== Bacteroides thetaiotaomicron BT_3329 – DUF4988 domain-containing protein ==

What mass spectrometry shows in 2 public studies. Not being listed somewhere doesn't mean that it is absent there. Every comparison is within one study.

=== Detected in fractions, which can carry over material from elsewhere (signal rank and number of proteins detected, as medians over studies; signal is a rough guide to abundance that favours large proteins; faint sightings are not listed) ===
• cultured cells, outer membrane vesicles  no. 200 of 760 (1 study)

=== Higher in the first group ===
• glucose-6-phosphate dehydrogenase (BT1221) deletion vs wild type — outer membrane vesicles from cultures of Bacteroides thetaiotaomicron VPI-5482 — 1.9x (n=5)
• ppGpp0 in rokA deletion vs rokA deletion alone — whole cells of Bacteroides thetaiotaomicron VPI-5482 — 1.7x (n=5)